== Saccharomyces cerevisiae IRC8 (Uncharacterized protein IRC8) ==

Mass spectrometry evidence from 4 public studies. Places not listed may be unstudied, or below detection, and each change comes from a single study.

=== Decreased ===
desiccated and rehydrated soluble fraction vs total lysate, in clarified lysate of Saccharomyces cerevisiae BY4742 cells from log-phase culture: quantified only in total lysate (n=3)

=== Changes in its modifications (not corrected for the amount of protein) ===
S220 phosphorylation (P47046): nitrogen starvation vs exponential growth, wild type, in Saccharomyces cerevisiae wild-type cells grown in synthetic dextrose complete medium: 1.5-fold lower (n=6)
S225 phosphorylation (P47046): nitrogen starvation vs exponential growth, wild type, in Saccharomyces cerevisiae wild-type cells grown in synthetic dextrose complete medium: 1.7-fold lower (n=6)
S228 phosphorylation (P47046): nitrogen starvation vs exponential growth, wild type, in Saccharomyces cerevisiae wild-type cells grown in synthetic dextrose complete medium: 1.8-fold lower (n=6)
S300 phosphorylation (P47046): nitrogen starvation vs exponential growth, wild type, in Saccharomyces cerevisiae wild-type cells grown in synthetic dextrose complete medium: 2-fold lower (n=6)
S305 phosphorylation (P47046): nitrogen starvation vs exponential growth, wild type, in Saccharomyces cerevisiae wild-type cells grown in synthetic dextrose complete medium: 2.2-fold lower (n=6)
S433 phosphorylation (P47046): starvation vs exponential growth, in Saccharomyces cerevisiae BY4741 cells: quantified only in Exponential (n=2)
S690 phosphorylation (P47046): nitrogen starvation vs exponential growth, wild type, in Saccharomyces cerevisiae wild-type cells grown in synthetic dextrose complete medium: 1.5-fold lower (n=6)
S690 phosphorylation (P47046): starvation vs exponential growth, in Saccharomyces cerevisiae BY4741 cells: quantified only in Exponential (n=2)
S704 phosphorylation (P47046): nitrogen starvation vs exponential growth, wild type, in Saccharomyces cerevisiae wild-type cells grown in synthetic dextrose complete medium: 1.7-fold lower (n=6)
S811 phosphorylation (P47046): rapamycin for 1 h vs untreated, in npr1 deletion cells, in Saccharomyces cerevisiae cells grown in synthetic dextrose complete medium: 1.7-fold higher (n=3)
T182 phosphorylation (P47046): nitrogen starvation vs exponential growth, wild type, in Saccharomyces cerevisiae wild-type cells grown in synthetic dextrose complete medium: 2.2-fold lower (n=6)
T583 phosphorylation (P47046): nitrogen starvation vs exponential growth, wild type, in Saccharomyces cerevisiae wild-type cells grown in synthetic dextrose complete medium: 2.7-fold lower (n=6)